**CDH2, Cadherin-2, Homo sapiens [P19022] (entries 1 to 249 of 749)**

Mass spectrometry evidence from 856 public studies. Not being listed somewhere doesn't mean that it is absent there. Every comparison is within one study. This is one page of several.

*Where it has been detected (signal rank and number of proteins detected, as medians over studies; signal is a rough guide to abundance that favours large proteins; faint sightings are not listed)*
* interventricular septum  rank 200 of 5400 (1 study)
* left ventricle  rank 270 of 5000 (5 studies, 160 to 360)
* heart left ventricle  rank 240 of 3100 (5 studies, 150 to 440)
* LGG275 astrocytoma cells  rank 320 of 5300 (1 study)
* aqueous humor  rank 130 of 780 (5 studies, 89 to 130)
* cardiac organoids  rank 330 of 5200 (2 studies, 320 to 350)
* urine  rank 150 of 900 (13 studies, middle half 110 to 240)
* vitreous humor  rank 120 of 600 (4 studies, 100 to 310)
* myocardium  rank 270 of 2800 (1 study)
* cerebrospinal fluid  rank 140 of 720 (32 studies, middle half 100 to 160)
* iPSC-derived neural cells  rank 500 of 8300 (1 study)
* heart  rank 290 of 2800 (5 studies, 190 to 530)
* ARPE-19 cells  rank 570 of 8300 (1 study)
* iPSC-derived cardiomyocytes  rank 430 of 4600 (8 studies, middle half 310 to 840)
* HFE145 cells  rank 340 of 2400 (1 study)
* iPSC-derived cardiac cells  rank 600 of 6800 (1 study)
* left ventricle myocardium  rank 400 of 2700 (3 studies, 280 to 440)
* CHP-212 cells  rank 340 of 1900 (1 study)
* hTERT-BJ-5ta fibroblasts  rank 370 of 2300 (1 study)
* hESC-derived organoids  rank 680 of 7200 (1 study)
* stem cell-derived cardiomyocyte aggregates  rank 520 of 4000 (1 study)
* stem cell-derived islets  rank 570 of 4700 (1 study)
* pluripotent stem cell-derived neurons  rank 530 of 4100 (1 study)
* EBC-1 cells  rank 600 of 5000 (2 studies, 320 to 880)
* COR-L24 cells  rank 800 of 8500 (1 study)
* neural stem cells  rank 800 of 8400 (2 studies, 670 to 930)
* astrocytes (Homo sapiens with Human immunodeficiency virus 1 with Severe acute respiratory syndrome coronavirus 2)  rank 670 of 5600 (1 study)
* iPSC-derived neurons  rank 760 of 6900 (5 studies, 620 to 1500)
* astrocytes (Homo sapiens with Severe acute respiratory syndrome coronavirus 2)  rank 710 of 5600 (1 study)
* kidney organoids  rank 590 of 3800 (2 studies, 240 to 950)
* iPSC-derived astrocytes (Homo sapiens with JC polyomavirus)  rank 840 of 7600 (1 study)
* iPSC-derived neuronal cells  rank 840 of 7600 (1 study)
* A1847 cells  rank 640 of 4400 (1 study)
* giant cell tumor of bone cells  rank 840 of 7000 (1 study)
* right ventricle myocardium  rank 520 of 2600 (1 study)
* kidney tubulointerstitium  rank 830 of 6800 (1 study)
* TT cells  rank 910 of 8100 (1 study)
* premotor cortex  rank 620 of 3700 (1 study)
* frontal lobe  rank 560 of 3000 (1 study)
* medulloblastoma tumor  rank 940 of 8300 (1 study)
* right atrial appendage  rank 650 of 3900 (1 study)
* lateral ganglionic eminence  rank 290 of 770 (1 study)
* medial ganglionic eminence  rank 290 of 760 (1 study)
* lentoid bodies  rank 990 of 8700 (1 study)
* D283 Med cells  rank 1000 of 9600 (1 study)
* left atrium  rank 810 of 5300 (1 study)
* parietal cortex  rank 670 of 3700 (1 study)
* right atrium  rank 810 of 5200 (2 studies, 620 to 1000)
* SW1710 cells  rank 560 of 2500 (1 study)
* cortical organoids  rank 780 of 4800 (5 studies, 650 to 1400)
* OVCAR-8 cells  rank 880 of 6000 (3 studies, 820 to 2300)
* H226 cells  rank 630 of 3100 (1 study)
* motor cortex  rank 630 of 3000 (1 study)
* brain  rank 760 of 4500 (4 studies, 590 to 2100)
* Hs 578T cells  rank 870 of 5800 (1 study)
* blood serum  rank 260 of 520 (3 studies, 220 to 290)
* hepatic stellate cells  rank 930 of 6400 (1 study)
* dorsal subventricular zone  rank 320 of 770 (1 study)
* ventricular zone  rank 590 of 2600 (1 study)
* ERα-CALUX cells  rank 820 of 4700 (1 study)
* BJ fibroblasts  rank 600 of 2500 (1 study)
* glioblastoma tumor  rank 680 of 3100 (1 study)
* RCC4 cells  rank 970 of 6300 (1 study)
* retinal pigment epithelium  rank 1000 of 7100 (1 study)
* iPSC-derived astrocytes  rank 1000 of 6800 (4 studies, 310 to 1900)
* iPSC-derived midbrain progenitor cells  rank 1000 of 6700 (1 study)
* medulloblastoma  rank 1100 of 7700 (2 studies, 900 to 1300)
* temporal lobe  rank 780 of 3800 (1 study)
* perirhinal cortex  rank 890 of 4900 (1 study)
* cerebral organoids  rank 1000 of 6500 (6 studies, 500 to 1400)
* ReN-derived astrocytes  rank 620 of 2300 (1 study)
* iPSC-derived cardioids  rank 870 of 4600 (1 study)
* glioblastoma cells  rank 1000 of 6400 (5 studies, 360 to 3000)
* iPSC-derived cortical neurons  rank 950 of 5500 (2 studies, 620 to 1300)
* 1BR3-hTERT cells  rank 1100 of 7400 (1 study)
* LX-2 cells  rank 1100 of 7300 (2 studies, 1100 to 1200)
* white matter  rank 790 of 3600 (3 studies, 770 to 1200)
* 1411H cells  rank 600 of 2100 (1 study)
* WM239A cells  rank 1100 of 7200 (1 study)
* soleus muscle  rank 1000 of 5800 (1 study)
* lens  rank 400 of 880 (2 studies, 320 to 470)
* 1321N1 cells  rank 1400 of 11000 (1 study)
* mesangial cells  rank 1200 of 6800 (1 study)
* induced hepatocytes  rank 1100 of 5900 (1 study)
* pancreatic cancer cell lines  rank 830 of 3500 (1 study)
* prefrontal cortex  rank 990 of 4900 (2 studies, 870 to 1100)
* hippocampus  rank 910 of 4100 (4 studies, 700 to 1400)
* amniotic fluid cells  rank 590 of 1800 (3 studies, 550 to 1400)
* HFFF2 cells  rank 1200 of 6700 (1 study)
* synovial fibroblasts  rank 660 of 2200 (1 study)
* occipital cortex  rank 880 of 3800 (1 study)
* brain organoids (Homo sapiens with Oropouche virus)  rank 1000 of 5200 (1 study)
* iPSC-derived dopaminergic neurons  rank 1400 of 8800 (1 study)
* iris  rank 760 of 2800 (1 study)
* blood plasma  rank 420 of 840 (5 studies, 320 to 590)
* U251 cells  rank 1100 of 5400 (3 studies, 700 to 4800)
* epiretinal membrane  rank 500 of 1200 (1 study)
* CHLA-266 cells  rank 770 of 2700 (1 study)
* HFFF-TERT fibroblasts (Homo sapiens with Vaccinia virus)  rank 1200 of 6900 (2 studies, 860 to 1600)
* anterior lens capsule  rank 1100 of 5500 (1 study)
* entorhinal cortex  rank 1000 of 4800 (1 study)
* CA1 region of hippocampus  rank 1100 of 5300 (1 study)
* cerebral cortex  rank 1000 of 4600 (6 studies, 300 to 1300)
* striatum  rank 440 of 840 (1 study)
* Merkel cell carcinoma xenograft tumor (Homo sapiens with Mus musculus)  rank 1600 of 11000 (1 study)
* Flp-In T-REx 293 cells  rank 1400 of 8300 (1 study)
* cortical plate  rank 780 of 2600 (1 study)
* pancreatic β-like cell spheroids  rank 750 of 2400 (1 study)
* brainstem  rank 980 of 4000 (1 study)
* SK-MEL-147 cells  rank 1400 of 8000 (1 study)
* hippocampal graft (Homo sapiens with Mus musculus)  rank 1400 of 7600 (1 study)
* substantia nigra  rank 1100 of 4800 (3 studies, 890 to 1100)
* coronary artery smooth muscle cells  rank 960 of 3600 (2 studies, 710 to 1200)
* HFFF-TERT fibroblasts (Homo sapiens with human cytomegalovirus)  rank 1200 of 5800 (1 study)
* HMC3 cells  rank 1400 of 8100 (2 studies, 710 to 2200)
* C-28/I2 cells  rank 1000 of 3800 (1 study)
* cardiac microtissue  rank 940 of 3300 (1 study)
* differentiated neural progenitor cells  rank 1300 of 5900 (1 study)
* HFFF-TERT fibroblasts  rank 1400 of 6900 (2 studies, 950 to 1800)
* neural progenitor cells  rank 1000 of 4000 (6 studies, 390 to 3100)
* H4 cells  rank 1200 of 5100 (1 study)
* temporal cortex  rank 1200 of 4800 (2 studies, 1100 to 1200)
* JHOC-5 cells  rank 1400 of 6900 (2 studies, 160 to 2600)
* bone marrow stromal stem cells  rank 1000 of 3700 (1 study)
* IMR-32 cells  rank 950 of 3200 (1 study)
* cerebellum  rank 1000 of 3700 (5 studies, 900 to 1900)
* hTERT RPE-1 cells  rank 1400 of 7100 (3 studies, 790 to 1800)
* endometrial stromal cells  rank 610 of 1300 (1 study)
* hepatocyte-like cells  rank 980 of 3300 (1 study)
* iPSC-derived endothelial cells  rank 1400 of 6700 (1 study)
* Huh7 cells (Homo sapiens with Dengue virus)  rank 740 of 1800 (1 study)
* subplate  rank 500 of 830 (1 study)
* GSC456 glioblastoma stem cells  rank 1500 of 7000 (1 study)
* SNU-387 cells  rank 1400 of 6300 (2 studies, 1200 to 1500)
* HLE-B3 cells  rank 1200 of 4600 (1 study)
* astrocytes  rank 1100 of 4000 (3 studies, 650 to 1200)
* glioma stem cells  rank 1500 of 7000 (3 studies, 800 to 1700)
* HepG2 cells  rank 1400 of 6200 (19 studies, middle half 1200 to 1800)
* pheochromocytoma cells  rank 1100 of 3600 (1 study)
* stem cell-derived cerebral organoids  rank 1300 of 5600 (1 study)
* neural retina  rank 510 of 810 (1 study)
* A-498 cells  rank 1500 of 7400 (1 study)
* osteosarcoma cells  rank 1500 of 7100 (1 study)
* A549 cells (Homo sapiens with Influenza B virus)  rank 1300 of 5300 (1 study)
* BJ-5ta cells  rank 1400 of 6400 (1 study)
* valve interstitial cells  rank 1600 of 7600 (1 study)
* embryonic stem cells  rank 1700 of 9000 (3 studies, 1200 to 2600)
* proximal tubular epithelial cells  rank 1500 of 6400 (1 study)
* SU.86.86 cells  rank 1600 of 7900 (1 study)
* iPSC-derived midbrain dopaminergic neurons  rank 1600 of 6800 (2 studies, 1500 to 1600)
* induced neurons  rank 1500 of 5900 (5 studies, 1100 to 2300)
* olfactory bulb  rank 1100 of 3000 (2 studies, 880 to 1200)
* spinal cord  rank 570 of 820 (1 study)
* TIG-3 cells  rank 1600 of 6700 (1 study)
* Huh7 cells (Homo sapiens with Severe acute respiratory syndrome coronavirus 2)  rank 1500 of 5900 (2 studies, 870 to 2200)
* olfactory neuroepithelial cells  rank 1100 of 2900 (1 study)
* Huh7 cells (Homo sapiens with SARS coronavirus)  rank 1600 of 6500 (1 study)
* HFF-1 cells (Homo sapiens with Human betaherpesvirus 5)  rank 1400 of 5100 (1 study)
* skeletal muscle organoids  rank 610 of 920 (1 study)
* telencephalic organoids  rank 1600 of 5900 (1 study)
* DKFZ-BT66 cells  rank 1500 of 5700 (1 study)
* neural stem cell spheroids  rank 1000 of 2600 (1 study)
* SH-SY5Y cells  rank 1800 of 7500 (12 studies, middle half 1600 to 2200)
* LPS141 cells  rank 1900 of 8200 (1 study)
* frontal cortex  rank 1300 of 3900 (4 studies, 800 to 2900)
* Huh7 cells (Homo sapiens with Poliovirus)  rank 870 of 1800 (1 study)
* Huh7 cells (Homo sapiens with Zika virus)  rank 880 of 1800 (1 study)
* fibroblasts (Homo sapiens with Murine respirovirus)  rank 1800 of 7300 (1 study)
* choroid plexus organoids  rank 1600 of 6300 (1 study)
* cortical neurons  rank 960 of 2200 (1 study)
* Huh7 cells  rank 1700 of 6500 (12 studies, middle half 1400 to 2300)
* SK-N-SH cells  rank 1200 of 3300 (1 study)
* testis  rank 1600 of 5700 (1 study)
* high-grade glioma  rank 1200 of 3500 (2 studies, 1100 to 1400)
* 143B cells  rank 1400 of 4500 (1 study)
* WPMY-1 cells  rank 1200 of 3100 (1 study)
* follicular fluid  rank 660 of 980 (1 study)
* RPTEC/TERT1 cells  rank 1300 of 4000 (1 study)
* QBI-293 cells  rank 1800 of 7000 (1 study)
* BE(2)-C cells  rank 1600 of 5400 (2 studies, 1000 to 2100)
* NCI-H1650 cells  rank 1200 of 3300 (1 study)
* CuFi-5 cells  rank 1300 of 3700 (1 study)
* fibroblasts (Homo sapiens with Human betaherpesvirus 5)  rank 1800 of 6900 (1 study)
* iPSC-derived myoblasts  rank 1600 of 5700 (1 study)
* HFFF-TERT fibroblasts (Homo sapiens with Human betaherpesvirus 5)  rank 1800 of 7000 (2 studies, 1100 to 2500)
* HFE cells  rank 880 of 1700 (1 study)
* teratoma  rank 1300 of 3400 (1 study)
* bronchoalveolar lavage fluid  rank 960 of 2000 (1 study)
* neuroepithelial stem cells  rank 1200 of 3200 (1 study)
* KYSE-270 cells  rank 2000 of 8300 (1 study)
* RPE1 cells  rank 1500 of 4600 (3 studies, 1400 to 1800)
* hepatic progenitor cells  rank 1300 of 3400 (1 study)
* granulosa cells  rank 1400 of 4000 (4 studies, 810 to 2700)
* U2OS cells  rank 1700 of 5900 (16 studies, middle half 1300 to 2100)
* AC16 cells (Homo sapiens with Severe acute respiratory syndrome coronavirus 2)  rank 1500 of 4400 (1 study)
* podocytes  rank 1100 of 2400 (1 study)
* PANC-1 cells  rank 1900 of 7200 (2 studies, 460 to 3300)
* iPSC-derived retinal pigment epithelium  rank 1900 of 7600 (1 study)
* HepAD38 cells  rank 1500 of 4400 (1 study)
* 293T cells (Homo sapiens with Severe acute respiratory syndrome coronavirus 2)  rank 1900 of 7600 (1 study)
* A375 cells  rank 1700 of 5900 (14 studies, middle half 1300 to 2200)
* cardiac fibroblasts  rank 1300 of 3200 (2 studies, 970 to 1600)
* kidney tubular epithelial cells  rank 2200 of 9200 (1 study)
* dermal fibroblasts  rank 1700 of 5300 (10 studies, middle half 1500 to 2100)
* amygdala  rank 950 of 1700 (1 study)
* HFFF2 cells (Homo sapiens with Human betaherpesvirus 5)  rank 1900 of 6800 (1 study)
* retina  rank 1500 of 4100 (2 studies, 1300 to 1600)
* HUVEC-CS cells  rank 1800 of 5900 (1 study)
* GAMG cells  rank 1900 of 7000 (2 studies, 1200 to 2700)
* skeletal muscle fibers  rank 1200 of 2800 (2 studies, 1200 to 1300)
* SK-N-SH cells (Homo sapiens with Japanese encephalitis virus)  rank 1300 of 3200 (1 study)
* HT-1080 cells  rank 1800 of 6200 (4 studies, 1300 to 2400)
* HEK293 cells  rank 1900 of 6800 (35 studies, middle half 1500 to 3100)
* cholangiocytes  rank 2100 of 7500 (1 study)
* thoracic aorta  rank 2000 of 6800 (1 study)
* fibroblasts  rank 1800 of 5700 (6 studies, 380 to 2100)
* adipose-derived stem cells  rank 1300 of 3100 (1 study)
* middle temporal gyrus  rank 1400 of 3200 (1 study)
* kidney  rank 1500 of 3900 (5 studies, 790 to 2000)
* SK-OV-3 cells  rank 1700 of 4900 (1 study)
* kidney tubules  rank 1700 of 5000 (1 study)
* SK-N-SH cells (Homo sapiens with West Nile virus)  rank 1400 of 3200 (1 study)
* glioblastoma stem cells  rank 1300 of 2900 (2 studies, 840 to 1800)
* diffuse intrinsic pontine glioma cells  rank 1400 of 3300 (1 study)
* PC-3 cells  rank 2000 of 6600 (8 studies, middle half 1700 to 2700)
* iPSC-derived neural stem cells (Homo sapiens with Dengue virus)  rank 960 of 1500 (1 study)
* iPSC-derived neural stem cells  rank 960 of 1500 (1 study)
* liver  rank 1700 of 4800 (18 studies, middle half 1500 to 2000)
* patient-derived glioblastoma cells  rank 1600 of 4100 (1 study)
* MD55A3 cells  rank 2200 of 7700 (1 study)
* RD cells  rank 2200 of 7700 (2 studies, 1900 to 2600)
* Tig120 fibroblasts  rank 1500 of 3500 (1 study)
* skin fibroblasts  rank 1700 of 4300 (8 studies, middle half 1200 to 2000)
* OMM2.5 cells  rank 1500 of 3400 (1 study)
* U-87 MG cells  rank 2200 of 7400 (3 studies, 1900 to 3200)
* MRC-5 cells (Homo sapiens with Simian adenovirus Y25 with Severe acute respiratory syndrome coronavirus 2)  rank 2000 of 5900 (1 study)
* 293T cells  rank 1900 of 5400 (2 studies)
* myotubes  rank 1600 of 3700 (2 studies, 740 to 2400)
* midbrain organoids  rank 1700 of 4400 (2 studies, 460 to 3000)
* fibroblasts (Homo sapiens with human cytomegalovirus)  rank 2100 of 6600 (1 study)
* HEK293T cells (Homo sapiens with Severe acute respiratory syndrome coronavirus 2)  rank 1900 of 5200 (1 study)
* DAOY cells  rank 2000 of 5900 (2 studies, 1200 to 2900)
* LN-229 cells  rank 1400 of 2900 (1 study)
* osteoblasts  rank 2200 of 7100 (1 study)
* coronary artery endothelial cells  rank 1800 of 4700 (3 studies, 1000 to 2600)
* sensorimotor cortex  rank 1500 of 3200 (1 study)
* 786-O cells  rank 1200 of 2200 (1 study)
* bone marrow mesenchymal stem cells  rank 1700 of 4000 (3 studies, 920 to 2000)
* BT-549 cells  rank 2000 of 5400 (2 studies, 1800 to 2200)